# Homo sapiens PSMB3 Proteasome subunit beta type-3 [P49720] (entries 1 to 287 of 1150)

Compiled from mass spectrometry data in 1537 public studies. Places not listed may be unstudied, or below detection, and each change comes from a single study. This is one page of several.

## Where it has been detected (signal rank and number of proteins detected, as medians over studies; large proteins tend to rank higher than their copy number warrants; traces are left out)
skin organoid epidermis  #160 of 7100 (1 study)
MDA-MB-415 cells  #120 of 4000 (1 study)
hepatic progenitor cells  #130 of 3400 (1 study)
HCC1937 cells  #150 of 4100 (1 study)
stratum corneum  #200 of 3500 (1 study)
lung microvascular endothelial cells  #250 of 4600 (1 study)
semen  #160 of 1800 (1 study)
hepatocyte-like cells  #220 of 3300 (1 study)
BxPC-3 cells  #230 of 3300 (3 studies, 230 to 960)
HEK293 Flp-In cells  #370 of 8400 (1 study)
QH cells  #250 of 3500 (1 study)
KM12SM cells  #350 of 6700 (1 study)
IMR-90 cells  #370 of 7500 (1 study)
seminal plasma  #120 of 780 (1 study)
double-positive cells  #350 of 5800 (1 study)
HMy2.C1R cells  #410 of 7700 (1 study)
neurons  #360 of 5800 (1 study)
vertebral bone marrow  #130 of 760 (1 study)
trophectoderm-like cells  #460 of 8600 (1 study)
A375R cells  #380 of 5600 (1 study)
telencephalic organoids  #400 of 5900 (1 study)
A549 cells (Homo sapiens with Influenza A virus)  #490 of 8600 (3 studies, 360 to 900)
BLM cells  #470 of 7700 (1 study)
2-cell embryo  #420 of 6100 (1 study)
SK-MEL-147 cells  #480 of 8000 (1 study)
mobilized peripheral blood CD34+ cells  #500 of 8300 (1 study)
CD8+ T cell clones  #300 of 2800 (1 study)
LS1034 cells  #500 of 7900 (1 study)
KM12C cells  #470 of 6800 (1 study)
germinal vesicle oocytes  #440 of 6000 (1 study)
intestinal organoid monolayers (Homo sapiens with microbial community)  #460 of 6300 (1 study)
CD8+ CAR-T cells  #460 of 6400 (1 study)
Huh-7 Lunet cells  #300 of 2700 (1 study)
iPSC-derived neural stem cells (Homo sapiens with Zika virus)  #230 of 1500 (1 study)
TIG-3 cells  #480 of 6700 (1 study)
ChiPS4 cells  #370 of 3900 (1 study)
organotypic epidermis  #500 of 6700 (1 study)
SW1463 cells  #580 of 8600 (1 study)
teratoma  #370 of 3400 (1 study)
epidermis of skin equivalent  #380 of 3700 (1 study)
Huh1 cells  #490 of 5900 (2 studies, 470 to 500)
DU145 cells  #500 of 6200 (2 studies, 460 to 540)
leukemic stem/progenitor cells  #570 of 7800 (1 study)
HMEC-1 cells  #380 of 3300 (1 study)
memory T cells  #490 of 5500 (1 study)
blastocyst  #500 of 5800 (1 study)
lymphoma cell lines  #630 of 9100 (1 study)
bone marrow stromal stem cells  #400 of 3700 (1 study)
EGI-1 cells  #510 of 5800 (1 study)
articular chondrocytes  #570 of 7200 (1 study)
melanoma  #570 of 7300 (3 studies, 430 to 2000)
T-REx-293 cells  #570 of 7100 (2 studies, 480 to 660)
COR-L24 cells  #630 of 8500 (1 study)
iPSC-derived endothelial cells  #560 of 6700 (1 study)
lung adenocarcinoma cells  #520 of 5600 (3 studies, 430 to 550)
duodenum  #260 of 1300 (2 studies, 210 to 310)
endothelial colony forming cells  #660 of 8300 (1 study)
SW1990 cells  #610 of 7000 (1 study)
Merkel cell carcinoma xenograft tumor (Homo sapiens with Mus musculus)  #760 of 11000 (1 study)
blood  #340 of 2200 (2 studies, 220 to 470)
A431 cells  #580 of 6200 (4 studies, 450 to 850)
HT-1080 cells  #530 of 5000 (5 studies, 350 to 2100)
OE19 cells  #430 of 3200 (1 study)
BT40 cells  #520 of 4600 (1 study)
Flp-In 293 cells  #670 of 7700 (1 study)
naive T cells  #570 of 5400 (1 study)
THP-1 cells (Homo sapiens with Semliki Forest virus)  #540 of 4900 (1 study)
Ramos cells  #520 of 4500 (5 studies, 310 to 1500)
mature monocyte-derived dendritic cells (Homo sapiens with human herpesvirus 2)  #480 of 3800 (1 study)
OVCAR-8 cells  #600 of 6000 (3 studies, 440 to 1100)
colon cancer cells  #610 of 6100 (1 study)
WM239A cells  #660 of 7200 (1 study)
A549 cells (Homo sapiens with Influenza B virus)  #570 of 5300 (1 study)
CD4+ T cells  #570 of 5200 (4 studies, 370 to 2800)
iPSC-derived midbrain dopaminergic neurons  #660 of 6800 (2 studies, 500 to 820)
jejunal mucosa  #640 of 6400 (1 study)
mature monocyte-derived dendritic cells (Homo sapiens with human herpesvirus 1)  #500 of 3800 (1 study)
PSN1 cells  #770 of 8900 (1 study)
monocyte-derived mature dendritic cells  #510 of 3900 (1 study)
patient-derived tumoroids  #670 of 6600 (1 study)
RD cells  #730 of 7700 (2 studies, 550 to 900)
patient-derived glioblastoma cells  #530 of 4100 (1 study)
liver metastasis  #700 of 7000 (1 study)
AMO-1 cells  #600 of 5300 (1 study)
AsPC-1 cells  #520 of 4000 (3 studies, 500 to 920)
SW620 cells  #590 of 5000 (6 studies, 380 to 2200)
choroid plexus organoids  #660 of 6300 (1 study)
H4 neuroglioma cells  #490 of 3500 (1 study)
Calu-3 cells (Homo sapiens with Severe acute respiratory syndrome coronavirus 2)  #720 of 7400 (4 studies, 170 to 1400)
MelJuSo cells  #590 of 5000 (2 studies, 460 to 730)
jejunal enteroids  #690 of 6700 (1 study)
SNU-475 cells  #270 of 1000 (1 study)
sperm  #430 of 2600 (9 studies, middle half 180 to 770)
OECM-1 cells  #690 of 6700 (1 study)
monocyte-derived mature dendritic cells (Homo sapiens with Human alphaherpesvirus 1)  #530 of 3900 (1 study)
EA.hy926 cells  #750 of 7900 (2 studies, 730 to 780)
MOLM-13 cells  #590 of 4800 (4 studies, 440 to 1300)
neural progenitor cells  #690 of 6500 (4 studies, 340 to 1200)
SaOS-2 cells  #630 of 5400 (2 studies, 490 to 770)
hematopoietic stem cells  #510 of 3500 (1 study)
endometrium  #540 of 4000 (1 study)
Jurkat cells  #650 of 5600 (19 studies, middle half 500 to 800)
SNU-387 cells  #690 of 6300 (2 studies, 540 to 840)
glioma stem cells  #730 of 7000 (3 studies, 480 to 760)
MIA PaCa-2 cells  #630 of 5100 (13 studies, middle half 520 to 780)
red blood cells  #220 of 620 (6 studies, 77 to 250)
monocyte-derived macrophages  #670 of 5700 (7 studies, 460 to 1400)
urinary bladder  #490 of 3100 (2 studies, 280 to 700)
cerebral organoids  #660 of 5400 (9 studies, middle half 380 to 760)
SK-N-BE(2)-C cells  #620 of 4700 (1 study)
PC-3 and PC-3M cells  #460 of 2600 (1 study)
monocyte-derived mature dendritic cells (Homo sapiens with Human alphaherpesvirus 2)  #560 of 3900 (1 study)
brain organoids (Homo sapiens with Oropouche virus)  #650 of 5200 (1 study)
C3A cells  #530 of 3400 (1 study)
coronary artery endothelial cells  #570 of 3900 (4 studies, 430 to 950)
pancreatic duct-like organoids  #660 of 5200 (2 studies, 490 to 820)
mature monocyte-derived dendritic cells  #560 of 3800 (1 study)
HCC827 cells  #620 of 4500 (2 studies, 450 to 790)
pancreatic ductal adenocarcinoma xenograft (Homo sapiens with Mus musculus)  #490 of 2800 (1 study)
HL-60 cells  #620 of 4600 (6 studies, 340 to 1600)
medulloblastoma tumor  #840 of 8300 (1 study)
triple-negative breast cancer cells  #440 of 2300 (1 study)
OE33 cells  #620 of 4600 (2 studies, 160 to 1100)
NT2 cells  #720 of 6100 (2 studies, 720 to 730)
LM3 cells  #680 of 5300 (1 study)
induced pluripotent stem cells  #780 of 7000 (20 studies, middle half 610 to 1100)
T cells  #570 of 3700 (7 studies, 180 to 1200)
bone marrow reticulocytes  #390 of 1700 (1 study)
NCI-H1975 cells  #690 of 5500 (2 studies, 530 to 860)
HFF-1 cells  #640 of 4700 (4 studies, 380 to 1100)
imBMEP-A cells  #560 of 3500 (1 study)
breast tumor  #570 of 3700 (8 studies, middle half 490 to 810)
iPSC-derived midbrain progenitor cells  #770 of 6700 (1 study)
cytotrophoblast progenitor cells  #510 of 2900 (1 study)
IMR-32 cells  #530 of 3200 (1 study)
HAP1 cells  #790 of 7000 (12 studies, middle half 510 to 1200)
small airway  #490 of 2600 (1 study)
kidney endothelial cells  #870 of 8500 (1 study)
reticulocytes  #320 of 1200 (1 study)
rectal cancer  #600 of 4000 (1 study)
brain endothelial cells  #880 of 8500 (1 study)
Ishikawa cells  #700 of 5400 (2 studies, 510 to 890)
cultured cancer cells  #870 of 8300 (1 study)
MV4-11 cells  #760 of 6300 (6 studies, 300 to 1300)
blood outgrowth endothelial cells  #880 of 8300 (1 study)
AC16 cells  #770 of 6500 (2 studies, 760 to 790)
liver endothelial cells  #880 of 8400 (1 study)
SK-MEL-239 cells  #660 of 4700 (1 study)
HUVEC  #750 of 6000 (7 studies, 540 to 990)
H1299 cells  #830 of 7300 (3 studies, 770 to 2500)
MKL-1 cells (Homo sapiens with Merkel cell polyomavirus)  #610 of 3900 (1 study)
pelvis  #720 of 5400 (1 study)
K562 cells  #750 of 5900 (24 studies, middle half 620 to 1100)
HPNE cells  #690 of 4900 (1 study)
SW480 cells  #800 of 6700 (8 studies, middle half 470 to 1100)
tonsil  #590 of 3600 (2 studies, 390 to 790)
Huh7 xenograft tumor (Homo sapiens with Mus musculus)  #650 of 4400 (1 study)
dermal interstitial fluid  #350 of 1300 (1 study)
OV81.2 cells  #840 of 7200 (1 study)
dermal fibroblasts  #740 of 5700 (9 studies, middle half 520 to 1000)
LS180 cells  #1000 of 11000 (1 study)
MRC-5 cells  #590 of 3500 (3 studies, 520 to 1300)
N/TERT keratinocytes  #680 of 4700 (1 study)
Calu-3 cells  #860 of 7400 (2 studies, 490 to 1200)
SUP-T1 cells  #520 of 2700 (2 studies, 270 to 760)
TT cells  #900 of 8100 (1 study)
upper respiratory tract swabs (Homo sapiens with Severe acute respiratory syndrome coronavirus 2)  #350 of 1200 (1 study)
iPSC-derived cardiomyocyte differentiation culture  #660 of 4400 (1 study)
2102Ep cells  #560 of 3200 (1 study)
cardiac organoids  #720 of 5200 (2 studies, 600 to 840)
jejunal enterocytes  #780 of 6200 (1 study)
cardiac endothelial cells  #920 of 8400 (1 study)
meningioma  #460 of 2100 (1 study)
HaCaT cells  #630 of 3900 (7 studies, 270 to 2500)
Ewing sarcoma cells  #860 of 7300 (1 study)
A549 cells (Homo sapiens with Human adenovirus C serotype 5)  #760 of 5600 (1 study)
lens  #320 of 980 (1 study)
DAOY cells  #780 of 5900 (2 studies, 290 to 1300)
microglia  #870 of 7200 (1 study)
tumor interstitial fluid  #480 of 2200 (1 study)
maternal-fetal contact region  #360 of 1200 (1 study)
T24 cells  #680 of 4400 (4 studies, 400 to 1400)
U251 cells  #760 of 5400 (3 studies, 510 to 990)
H460 cells  #710 of 4800 (2 studies, 430 to 1000)
H441 cells  #910 of 7700 (2 studies, 780 to 1000)
T47D cells  #680 of 4300 (8 studies, middle half 400 to 1000)
iPSC-derived neurons  #850 of 6800 (6 studies, 650 to 1200)
intestinal epithelial cell monolayers  #770 of 5500 (1 study)
Panc 10.05 cells  #770 of 5500 (1 study)
gingival fibroblasts (Homo sapiens with Human alphaherpesvirus 1)  #750 of 5200 (1 study)
anterior lens capsule  #770 of 5500 (1 study)
HepAD38 cells  #700 of 4400 (1 study)
giant cell tumor of bone cells  #880 of 7000 (1 study)
lung endothelial cells  #980 of 8500 (1 study)
oral squamous cell carcinoma  #720 of 4600 (1 study)
Huh7 cells (Homo sapiens with Zika virus)  #450 of 1800 (1 study)
BT-474 cells  #810 of 5800 (4 studies, 410 to 1600)
medulloblastoma  #940 of 7700 (2 studies, 800 to 1100)
iPSC-derived neural stem cells (Homo sapiens with Dengue virus)  #410 of 1500 (1 study)
Caki-1 cells  #500 of 2200 (3 studies, 450 to 920)
RPE1 cells  #590 of 3000 (5 studies, 430 to 750)
circulating osteoprogenitor cells  #570 of 2900 (1 study)
HFF-1 cells (Homo sapiens with Monkeypox virus)  #590 of 3000 (1 study)
A431/CCKBR cells  #640 of 3500 (1 study)
pluripotent stem cells  #810 of 5600 (1 study)
dermal lymphatic endothelial cells  #730 of 4600 (1 study)
CHME3 cells  #660 of 3800 (1 study)
Panc-1 cells  #810 of 5600 (8 studies, middle half 760 to 900)
HSC-6 cells  #620 of 3200 (1 study)
A375 cells  #830 of 5800 (15 studies, middle half 520 to 900)
stem cell-derived cardiomyocyte aggregates  #680 of 4000 (1 study)
embryonic stem cells  #920 of 7100 (6 studies, 450 to 1900)
osteosarcoma cells  #920 of 7100 (1 study)
wound fluid  #300 of 750 (1 study)
H1792 cells  #590 of 2900 (1 study)
ocular surface  #440 of 1600 (1 study)
SCC-25 cells  #630 of 3300 (1 study)
activated CD4+ T cells  #640 of 3400 (1 study)
DLD-1 cells  #710 of 4200 (8 studies, middle half 660 to 870)
RT-112 cells  #560 of 2600 (2 studies, 250 to 860)
tear fluid  #540 of 2400 (7 studies, 230 to 720)
JeKo-1 cells  #820 of 5500 (1 study)
trophectoderm stem cells  #610 of 3000 (1 study)
induced neurons  #850 of 5900 (5 studies, 680 to 2100)
PNT1A cells  #810 of 5300 (1 study)
SCC61 cells  #640 of 3300 (1 study)
placenta  #440 of 1600 (3 studies, 440 to 690)
hTERT-BJ-5ta fibroblasts  #540 of 2300 (1 study)
osteoblasts  #940 of 7100 (1 study)
U2OS cells  #810 of 5200 (18 studies, middle half 610 to 1000)
cultured breast cell line  #930 of 6900 (1 study)
UM-UC-3 cells  #720 of 4100 (2 studies)
MEG-01 cells  #960 of 7300 (2 studies, 600 to 1300)
umbilical vein endothelial cells  #720 of 4100 (6 studies, 460 to 1300)
Tig120 fibroblasts  #660 of 3500 (1 study)
SK-MEL-2 cells  #910 of 6600 (1 study)
MUTZ-3 cells  #730 of 4200 (1 study)
vertebra  #850 of 5700 (1 study)
SCaBER cells  #830 of 5400 (1 study)
iPSC-derived neural stem cells  #440 of 1500 (1 study)
293T cells (Homo sapiens with Severe acute respiratory syndrome coronavirus 2)  #990 of 7600 (1 study)
SH-SY5Y cells  #960 of 7100 (16 studies, middle half 750 to 1300)
type 2 skeletal muscle fibers  #500 of 1900 (1 study)
vagina (microbial community with Homo sapiens)  #260 of 520 (1 study)
BJ fibroblasts  #570 of 2500 (1 study)
NT2-D1 cells  #800 of 4800 (1 study)
H9 embryonic stem cells  #770 of 4600 (1 study)
293T cells  #840 of 5400 (2 studies, 670 to 1000)
SQ20B cells  #650 of 3200 (1 study)
kidney organoids  #710 of 3800 (2 studies, 510 to 920)
liver microtissues  #420 of 1300 (1 study)
pancreatic stellate cells  #750 of 4200 (1 study)
HepG2 cells  #880 of 5800 (21 studies, middle half 580 to 1100)
induced regulatory T cells  #680 of 3500 (1 study)
MNT-1 cells  #880 of 5800 (2 studies, 840 to 920)
bile duct  #790 of 4600 (1 study)
exocrine pancreas  #950 of 6700 (1 study)
NCI-H2030 cells  #870 of 5600 (2 studies, 810 to 930)
JSQ-3 cells  #660 of 3300 (1 study)
sputum  #440 of 1400 (4 studies, 280 to 1100)
H1944 cells  #600 of 2700 (1 study)
KM12 cells  #960 of 6700 (1 study)
MCF7 cells  #760 of 4200 (34 studies, middle half 480 to 1000)
frontal lobe  #640 of 3000 (1 study)
H226 cells  #660 of 3100 (1 study)
iPSC-derived astrocytes  #970 of 6800 (4 studies, 790 to 2300)
intermediate monocytes  #750 of 4100 (1 study)
NCI-H838 cells  #660 of 3100 (1 study)
right ventricle myocardium  #600 of 2600 (1 study)
U-87 MG cells  #850 of 5200 (4 studies, 140 to 1200)
MDA-MB-468 cells  #880 of 5600 (5 studies, 560 to 1300)
peripheral blood mononuclear cells  #910 of 5900 (5 studies, 630 to 2200)
bone marrow leukemic blasts  #550 of 2200 (1 study)
iPS cells  #690 of 3400 (5 studies, 440 to 720)
LUHMES cells  #810 of 4700 (2 studies, 640 to 980)
A549 cells (Homo sapiens with Severe acute respiratory syndrome coronavirus 2)  #760 of 4100 (4 studies, 410 to 1300)
BEAS-2B cells  #850 of 5100 (2 studies, 740 to 960)
HEK293 cells  #870 of 5400 (53 studies, middle half 610 to 1300)
A549-ACE2 cells (Homo sapiens with Severe acute respiratory syndrome-related coronavirus)  #900 of 5700 (1 study)
QBI-293 cells  #1000 of 7000 (1 study)
HEK293T cells  #870 of 5300 (45 studies, middle half 660 to 1200)
enteroids  #950 of 6300 (1 study)
HT-29 cells  #1000 of 7100 (6 studies, 580 to 3400)
A549-ACE2 cells  #900 of 5700 (3 studies, 850 to 1500)
colorectal cancer organoids  #810 of 4600 (4 studies, 520 to 1900)
Caki-2 cells  #550 of 2100 (2 studies, 350 to 750)
LGG275 astrocytoma cells  #880 of 5300 (1 study)